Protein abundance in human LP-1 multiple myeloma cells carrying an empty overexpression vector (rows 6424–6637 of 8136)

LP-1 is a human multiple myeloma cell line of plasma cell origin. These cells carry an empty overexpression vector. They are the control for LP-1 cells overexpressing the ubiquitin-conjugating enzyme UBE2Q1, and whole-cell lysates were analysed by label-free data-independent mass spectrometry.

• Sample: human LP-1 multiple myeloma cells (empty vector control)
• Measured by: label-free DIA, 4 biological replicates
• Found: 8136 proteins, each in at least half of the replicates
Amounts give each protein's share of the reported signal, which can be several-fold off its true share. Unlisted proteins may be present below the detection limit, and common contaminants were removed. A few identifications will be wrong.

6424. MAPKAP1 Target of rapamycin complex 2 subunit MAPKAP1 [Q9BPZ7]; 6.3 ppm
6425. TNFRSF10B Tumor necrosis factor receptor superfamily member 10B [O14763]; 6.3 ppm
6426. UBAC2 Ubiquitin-associated domain-containing protein 2 [Q8NBM4]; 6.3 ppm
6427. CFAP410 Cilia- and flagella-associated protein 410 [O43822]; 6.3 ppm
6428. SPIN3 Spindlin-3 [Q5JUX0]; 6.3 ppm
6429. ZNF512 Zinc finger protein 512 [Q96ME7]; 6.3 ppm
6430. NMES1 Normal mucosa of esophagus-specific gene 1 protein [Q9C002]; 6.3 ppm, detected in 3 of 4
6431. LRCH4 Leucine-rich repeat and calponin homology domain-containing protein 4 [O75427]; 6.3 ppm
6432. TCF4 Transcription factor 4 [P15884]; 6.3 ppm
6433. ZEB2 Zinc finger E-box-binding homeobox 2 [O60315]; 6.3 ppm
6434. PAN3 PAN2-PAN3 deadenylation complex subunit PAN3 [Q58A45]; 6.2 ppm
6435. ZBED4 Zinc finger BED domain-containing protein 4 [O75132]; 6.2 ppm
6436. YY1AP1 YY1-associated protein 1 [Q9H869]; 6.2 ppm
6437. XYLB Xylulose kinase [O75191]; 6.2 ppm
6438. SDSL Serine dehydratase-like [Q96GA7]; 6.2 ppm
6439. MAP3K5 Mitogen-activated protein kinase kinase kinase 5 [Q99683]; 6.2 ppm
6440. VANGL1 Vang-like protein 1 [Q8TAA9]; 6.2 ppm
6441. MPLKIP M-phase-specific PLK1-interacting protein [Q8TAP9]; 6.2 ppm
6442. ZNF799 Zinc finger protein 799 [Q96GE5]; 6.2 ppm
6443. ZC3H12C Probable ribonuclease ZC3H12C [Q9C0D7]; 6.2 ppm
6444. PIP4P1 Type 1 phosphatidylinositol 4,5-bisphosphate 4-phosphatase [Q86T03]; 6.2 ppm
6445. ZNF827 Zinc finger protein 827 [Q17R98]; 6.2 ppm, detected in 3 of 4
6446. TPBG Trophoblast glycoprotein [Q13641]; 6.2 ppm
6447. SIAH2 E3 ubiquitin-protein ligase SIAH2 [O43255]; 6.2 ppm
6448. TEDC1 Tubulin epsilon and delta complex protein 1 [Q86SX3]; 6.2 ppm
6449. GLIPR2 Golgi-associated plant pathogenesis-related protein 1 [Q9H4G4]; 6.2 ppm
6450. C16orf87 UPF0547 protein C16orf87 [Q6PH81]; 6.2 ppm
6451. FGF2 Fibroblast growth factor 2 [P09038]; 6.2 ppm
6452. ALKBH8 tRNA (carboxymethyluridine(34)-5-O)-methyltransferase ALKBH8 [Q96BT7]; 6.2 ppm
6453. CCDC186 Coiled-coil domain-containing protein 186 [Q7Z3E2]; 6.2 ppm
6454. PPT2 Lysosomal thioesterase PPT2 [Q9UMR5]; 6.2 ppm
6455. MXRA7 Matrix-remodeling-associated protein 7 [P84157]; 6.2 ppm
6456. ARMC3 Armadillo repeat-containing protein 3 [Q5W041]; 6.2 ppm, detected in 2 of 4
6457. PNPLA6 Patatin-like phospholipase domain-containing protein 6 [Q8IY17]; 6.2 ppm
6458. CENPL Centromere protein L [Q8N0S6]; 6.2 ppm
6459. URM1 Ubiquitin-related modifier 1 [Q9BTM9]; 6.2 ppm
6460. TYW3 tRNA wybutosine-synthesizing protein 3 homolog [Q6IPR3]; 6.2 ppm
6461. LIN52 Protein lin-52 homolog [Q52LA3]; 6.2 ppm
6462. ARL6 ADP-ribosylation factor-like protein 6 [Q9H0F7]; 6.1 ppm
6463. GXYLT1 Glucoside xylosyltransferase 1 [Q4G148]; 6.1 ppm
6464. APOL3 Apolipoprotein L3 [O95236]; 6.1 ppm
6465. TRIM41 E3 ubiquitin-protein ligase TRIM41 [Q8WV44]; 6.1 ppm
6466. COA1 Cytochrome c oxidase assembly factor 1 homolog [Q9GZY4]; 6.1 ppm
6467. CEP78 Centrosomal protein of 78 kDa [Q5JTW2]; 6.1 ppm
6468. ATF1 Cyclic AMP-dependent transcription factor ATF-1 [P18846]; 6.1 ppm
6469. AP5B1 AP-5 complex subunit beta-1 [Q2VPB7]; 6.1 ppm
6470. PPTC7 Protein phosphatase PTC7 homolog [Q8NI37]; 6.1 ppm
6471. PKMYT1 Membrane-associated tyrosine- and threonine-specific cdc2-inhibitory kinase [Q99640]; 6.1 ppm
6472. ASB3 Ankyrin repeat and SOCS box protein 3 [Q9Y575]; 6.1 ppm
6473. PALMD Palmdelphin [Q9NP74]; 6.1 ppm, detected in 3 of 4
6474. SLC25A17 Peroxisomal membrane protein PMP34 [O43808]; 6.1 ppm
6475. MAPKAPK5 MAP kinase-activated protein kinase 5 [Q8IW41]; 6.1 ppm
6476. NEMP1 Nuclear envelope integral membrane protein 1 [O14524]; 6.1 ppm
6477. KIAA1191 Putative monooxygenase p33MONOX [Q96A73]; 6.1 ppm
6478. SPTLC2 Serine palmitoyltransferase 2 [O15270]; 6.1 ppm
6479. PTPN9 Tyrosine-protein phosphatase non-receptor type 9 [P43378]; 6 ppm
6480. ZNF781 Zinc finger protein 781 [Q8N8C0]; 6 ppm
6481. FSAF1 40S small subunit processome assembly factor 1 [Q8NDD1]; 6 ppm
6482. AIFM2 Ferroptosis suppressor protein 1 [Q9BRQ8]; 6 ppm
6483. PON2 Serum paraoxonase/arylesterase 2 [Q15165]; 6 ppm
6484. PPFIA3 Liprin-alpha-3 [O75145]; 6 ppm
6485. CECR2 Chromatin remodeling regulator CECR2 [Q9BXF3]; 6 ppm
6486. NFAT5 Nuclear factor of activated T-cells 5 [O94916]; 6 ppm
6487. SLC4A10 Sodium-driven chloride bicarbonate exchanger [Q6U841]; 6 ppm
6488. MARCHF5 E3 ubiquitin-protein ligase MARCHF5 [Q9NX47]; 6 ppm, detected in 3 of 4
6489. ATXN7L3 Ataxin-7-like protein 3 [Q14CW9]; 6 ppm
6490. GTF3C6 General transcription factor 3C polypeptide 6 [Q969F1]; 6 ppm
6491. TSC1 Hamartin [Q92574]; 6 ppm
6492. LIPG Endothelial lipase [Q9Y5X9]; 6 ppm
6493. ISG20 Interferon-stimulated gene 20 kDa protein [Q96AZ6]; 6 ppm
6494. WDR47 WD repeat-containing protein 47 [O94967]; 6 ppm
6495. PTPRK Receptor-type tyrosine-protein phosphatase kappa [Q15262]; 6 ppm
6496. KIF20B Kinesin-like protein KIF20B [Q96Q89]; 6 ppm
6497. JRKL Jerky protein homolog-like [Q9Y4A0]; 6 ppm
6498. RAI14 Ankycorbin [Q9P0K7]; 6 ppm
6499. USP37 Ubiquitin carboxyl-terminal hydrolase 37 [Q86T82]; 6 ppm
6500. AGFG2 Arf-GAP domain and FG repeat-containing protein 2 [O95081]; 6 ppm
6501. SLC27A4 Long-chain fatty acid transport protein 4 [Q6P1M0]; 6 ppm
6502. ULK3 Serine/threonine-protein kinase ULK3 [Q6PHR2]; 6 ppm
6503. TMEM259 Membralin [Q4ZIN3]; 5.9 ppm
6504. RETREG2 Reticulophagy regulator 2 [Q8NC44]; 5.9 ppm
6505. FLVCR1 Choline/ethanolamine transporter FLVCR1 [Q9Y5Y0]; 5.9 ppm
6506. ATF6 Cyclic AMP-dependent transcription factor ATF-6 alpha [P18850]; 5.9 ppm
6507. PGM2L1 Glucose 1,6-bisphosphate synthase [Q6PCE3]; 5.9 ppm
6508. IDUA Alpha-L-iduronidase [P35475]; 5.9 ppm
6509. HLA-DMB HLA class II histocompatibility antigen, DM beta chain [P28068]; 5.9 ppm
6510. TRPS1 Zinc finger transcription factor Trps1 [Q9UHF7]; 5.9 ppm
6511. MYBPC2 Myosin-binding protein C, fast-type [Q14324]; 5.9 ppm
6512. TOP1MT DNA topoisomerase I, mitochondrial [Q969P6]; 5.9 ppm
6513. CCNDBP1 Cyclin-D1-binding protein 1 [O95273]; 5.9 ppm
6514. ZC3H6 Zinc finger CCCH domain-containing protein 6 [P61129]; 5.9 ppm
6515. HK1 Hexokinase-1 [P19367]; 5.9 ppm
6516. FBXL15 F-box/LRR-repeat protein 15 [Q9H469]; 5.9 ppm
6517. LMBRD1 Lysosomal cobalamin transport escort protein LMBD1 [Q9NUN5]; 5.9 ppm
6518. FAM117B Protein FAM117B [Q6P1L5]; 5.9 ppm
6519. ERCC6 DNA excision repair protein ERCC-6 [Q03468]; 5.9 ppm
6520. ZNF316 Zinc finger protein 316 [A6NFI3]; 5.9 ppm
6521. CXXC5 CXXC-type zinc finger protein 5 [Q7LFL8]; 5.9 ppm
6522. PLSCR3 Phospholipid scramblase 3 [Q9NRY6]; 5.9 ppm
6523. CASTOR2 Cytosolic arginine sensor for mTORC1 subunit 2 [A6NHX0]; 5.9 ppm
6524. RRN3 RNA polymerase I-specific transcription initiation factor RRN3 [Q9NYV6]; 5.9 ppm
6525. ARHGAP10 Rho GTPase-activating protein 10 [A1A4S6]; 5.8 ppm
6526. PMM1 Phosphomannomutase 1 [Q92871]; 5.8 ppm
6527. ESPL1 Separin [Q14674]; 5.8 ppm
6528. ZNF629 Zinc finger protein 629 [Q9UEG4]; 5.8 ppm
6529. MLLT3 Protein AF-9 [P42568]; 5.8 ppm
6530. PICK1 PRKCA-binding protein [Q9NRD5]; 5.8 ppm
6531. KLF16 Krueppel-like factor 16 [Q9BXK1]; 5.8 ppm
6532. MACIR Macrophage immunometabolism regulator [Q96GV9]; 5.8 ppm
6533. CST3 Cystatin-C [P01034]; 5.8 ppm, detected in 2 of 4
6534. IL1RAP Interleukin-1 receptor accessory protein [Q9NPH3]; 5.8 ppm
6535. TEAD1 Transcriptional enhancer factor TEF-1 [P28347]; 5.8 ppm
6536. FPGS Folylpolyglutamate synthase, mitochondrial [Q05932]; 5.8 ppm
6537. ANKRD39 Ankyrin repeat domain-containing protein 39 [Q53RE8]; 5.8 ppm
6538. P4HA2 Prolyl 4-hydroxylase subunit alpha-2 [O15460]; 5.8 ppm
6539. BNIP3L BCL2/adenovirus E1B 19 kDa protein-interacting protein 3-like [O60238]; 5.8 ppm
6540. CPPED1 Serine/threonine-protein phosphatase CPPED1 [Q9BRF8]; 5.7 ppm
6541. TMEM183A Transmembrane protein 183A [Q8IXX5]; 5.7 ppm
6542. PIP4P2 Type 2 phosphatidylinositol 4,5-bisphosphate 4-phosphatase [Q8N4L2]; 5.7 ppm, detected in 3 of 4
6543. FXN Frataxin, mitochondrial [Q16595]; 5.7 ppm
6544. RNF10 E3 ubiquitin-protein ligase RNF10 [Q8N5U6]; 5.7 ppm
6545. ASXL2 Putative Polycomb group protein ASXL2 [Q76L83]; 5.7 ppm
6546. CRY2 Cryptochrome-2 [Q49AN0]; 5.7 ppm
6547. VEZT Vezatin [Q9HBM0]; 5.7 ppm
6548. ABCC4 ATP-binding cassette sub-family C member 4 [O15439]; 5.7 ppm
6549. FAM83H Protein FAM83H [Q6ZRV2]; 5.7 ppm
6550. CROCC Rootletin [Q5TZA2]; 5.7 ppm
6551. CEP41 Centrosomal protein of 41 kDa [Q9BYV8]; 5.7 ppm
6552. HMGN4 High mobility group nucleosome-binding domain-containing protein 4 [O00479]; 5.7 ppm
6553. NKIRAS1 NF-kappa-B inhibitor-interacting Ras-like protein 1 [Q9NYS0]; 5.7 ppm
6554. OFD1 Centriole and centriolar satellite protein OFD1 [O75665]; 5.7 ppm
6555. TPCN1 Two pore channel protein 1 [Q9ULQ1]; 5.7 ppm
6556. FZR1 Fizzy-related protein homolog [Q9UM11]; 5.6 ppm
6557. CCHCR1 Coiled-coil alpha-helical rod protein 1 [Q8TD31]; 5.6 ppm, detected in 3 of 4
6558. UBALD2 UBA-like domain-containing protein 2 [Q8IYN6]; 5.6 ppm
6559. TAF9B Transcription initiation factor TFIID subunit 9B [Q9HBM6]; 5.6 ppm
6560. SLC39A8 Metal cation symporter ZIP8 [Q9C0K1]; 5.6 ppm
6561. RAB12 Ras-related protein Rab-12 [Q6IQ22]; 5.6 ppm
6562. COQ4 Ubiquinone biosynthesis protein COQ4 homolog, mitochondrial [Q9Y3A0]; 5.6 ppm, detected in 2 of 4
6563. SYK Tyrosine-protein kinase SYK [P43405]; 5.6 ppm
6564. SIPA1L1 Signal-induced proliferation-associated 1-like protein 1 [O43166]; 5.6 ppm
6565. PTPRE Receptor-type tyrosine-protein phosphatase epsilon [P23469]; 5.6 ppm
6566. APOD Apolipoprotein D [P05090]; 5.6 ppm
6567. CLCN7 H(+)/Cl(-) exchange transporter 7 [P51798]; 5.6 ppm
6568. TADA2B Transcriptional adapter 2-beta [Q86TJ2]; 5.6 ppm
6569. KDM4C Lysine-specific demethylase 4C [Q9H3R0]; 5.6 ppm
6570. EIF4EBP2 Eukaryotic translation initiation factor 4E-binding protein 2 [Q13542]; 5.6 ppm
6571. MSANTD2 Myb/SANT-like DNA-binding domain-containing protein 2 [Q6P1R3]; 5.6 ppm
6572. PRDM2 PR domain zinc finger protein 2 [Q13029]; 5.6 ppm
6573. MASP1 Mannan-binding lectin serine protease 1 [P48740]; 5.6 ppm
6574. POLL DNA polymerase lambda [Q9UGP5]; 5.6 ppm
6575. AEBP2 Zinc finger protein AEBP2 [Q6ZN18]; 5.6 ppm
6576. SPA17 Sperm surface protein Sp17 [Q15506]; 5.6 ppm, detected in 2 of 4
6577. ABCC12 ATP-binding cassette sub-family C member 12 [Q96J65]; 5.6 ppm
6578. FAM219B Protein FAM219B [Q5XKK7]; 5.6 ppm
6579. FBXW11 F-box/WD repeat-containing protein 11 [Q9UKB1]; 5.6 ppm
6580. TMEM186 Transmembrane protein 186 [Q96B77]; 5.6 ppm
6581. NUDT11 Diphosphoinositol polyphosphate phosphohydrolase 3-beta [Q96G61]; 5.6 ppm
6582. ANKRD34A Ankyrin repeat domain-containing protein 34A [Q69YU3]; 5.6 ppm
6583. CHFR E3 ubiquitin-protein ligase CHFR [Q96EP1]; 5.6 ppm
6584. EDEM2 ER degradation-enhancing alpha-mannosidase-like protein 2 [Q9BV94]; 5.5 ppm
6585. USP20 Ubiquitin carboxyl-terminal hydrolase 20 [Q9Y2K6]; 5.5 ppm
6586. KBTBD4 Kelch repeat and BTB domain-containing protein 4 [Q9NVX7]; 5.5 ppm
6587. KLHL12 Kelch-like protein 12 [Q53G59]; 5.5 ppm, detected in 3 of 4
6588. INPP5B Type II inositol 1,4,5-trisphosphate 5-phosphatase [P32019]; 5.5 ppm
6589. ENTPD5 Nucleoside diphosphate phosphatase ENTPD5 [O75356]; 5.5 ppm, detected in 3 of 4
6590. DDAH1 N(G),N(G)-dimethylarginine dimethylaminohydrolase 1 [O94760]; 5.5 ppm
6591. FAM25A/FAM25C/FAM25G Protein FAM25A [B3EWG3]; 5.5 ppm
6592. PLXNC1 Plexin-C1 [O60486]; 5.5 ppm
6593. ATG4C Cysteine protease ATG4C [Q96DT6]; 5.5 ppm
6594. ZSCAN26 Zinc finger and SCAN domain-containing protein 26 [Q16670]; 5.5 ppm
6595. ACOT2 Acyl-coenzyme A thioesterase 2, mitochondrial [P49753]; 5.5 ppm
6596. MLYCD Malonyl-CoA decarboxylase, mitochondrial [O95822]; 5.5 ppm
6597. CCDC85C Coiled-coil domain-containing protein 85C [A6NKD9]; 5.5 ppm
6598. CENPX Centromere protein X [A8MT69]; 5.5 ppm
6599. LRRC7 Leucine-rich repeat-containing protein 7 [Q96NW7]; 5.5 ppm, detected in 3 of 4
6600. TYSND1 Peroxisomal leader peptide-processing protease [Q2T9J0]; 5.5 ppm
6601. GRPEL2 GrpE protein homolog 2, mitochondrial [Q8TAA5]; 5.5 ppm
6602. PAPOLG Poly(A) polymerase gamma [Q9BWT3]; 5.5 ppm
6603. SERPINE2 Glia-derived nexin [P07093]; 5.4 ppm
6604. BCL2L11 Bcl-2-like protein 11 [O43521]; 5.4 ppm
6605. PIK3CB Phosphatidylinositol 4,5-bisphosphate 3-kinase catalytic subunit beta isoform [P42338]; 5.4 ppm
6606. UBE2F NEDD8-conjugating enzyme UBE2F [Q969M7]; 5.4 ppm
6607. ODF2 Outer dense fiber protein 2 [Q5BJF6]; 5.4 ppm
6608. TMC8 Transmembrane channel-like protein 8 [Q8IU68]; 5.4 ppm
6609. SLC27A2 Long-chain fatty acid transport protein 2 [O14975]; 5.4 ppm
6610. GPATCH2L G patch domain-containing protein 2-like [Q9NWQ4]; 5.4 ppm, detected in 3 of 4
6611. DCAF10 DDB1- and CUL4-associated factor 10 [Q5QP82]; 5.4 ppm
6612. ATP1A3 Sodium/potassium-transporting ATPase subunit alpha-3 [P13637]; 5.4 ppm, detected in 3 of 4
6613. SAC3D1 SAC3 domain-containing protein 1 [A6NKF1]; 5.4 ppm
6614. MFAP2 Microfibrillar-associated protein 2 [P55001]; 5.4 ppm
6615. PANX1 Pannexin-1 [Q96RD7]; 5.4 ppm
6616. RAB37 Ras-related protein Rab-37 [Q96AX2]; 5.4 ppm
6617. STARD3NL STARD3 N-terminal-like protein [O95772]; 5.4 ppm
6618. IFIH1 Interferon-induced helicase C domain-containing protein 1 [Q9BYX4]; 5.4 ppm
6619. SETD6 N-lysine methyltransferase SETD6 [Q8TBK2]; 5.4 ppm, detected in 3 of 4
6620. AP4M1 AP-4 complex subunit mu-1 [O00189]; 5.4 ppm
6621. DOCK6 Dedicator of cytokinesis protein 6 [Q96HP0]; 5.4 ppm
6622. RBIS Ribosomal biogenesis factor [Q8N0T1]; 5.4 ppm, detected in 3 of 4
6623. NAXD ATP-dependent (S)-NAD(P)H-hydrate dehydratase [Q8IW45]; 5.4 ppm
6624. ANKRD10 Ankyrin repeat domain-containing protein 10 [Q9NXR5]; 5.4 ppm
6625. PGGHG Protein-glucosylgalactosylhydroxylysine glucosidase [Q32M88]; 5.4 ppm
6626. GAREM1 GRB2-associated and regulator of MAPK protein 1 [Q9H706]; 5.4 ppm
6627. LGALS9 Galectin-9 [O00182]; 5.4 ppm
6628. PLA2G6 85/88 kDa calcium-independent phospholipase A2 [O60733]; 5.4 ppm
6629. BTG1 Protein BTG1 [P62324]; 5.4 ppm, detected in 3 of 4
6630. COBLL1 Cordon-bleu protein-like 1 [Q53SF7]; 5.3 ppm
6631. JADE3 Protein Jade-3 [Q92613]; 5.3 ppm
6632. GOLT1B Vesicle transport protein GOT1B [Q9Y3E0]; 5.3 ppm
6633. KCNA3 Potassium voltage-gated channel subfamily A member 3 [P22001]; 5.3 ppm
6634. IGF1R Insulin-like growth factor 1 receptor [P08069]; 5.3 ppm
6635. ST8SIA4 CMP-N-acetylneuraminate-poly-alpha-2,8-sialyltransferase [Q92187]; 5.3 ppm
6636. CCNC Cyclin-C [P24863]; 5.3 ppm
6637. FAM83B Protein FAM83B [Q5T0W9]; 5.3 ppm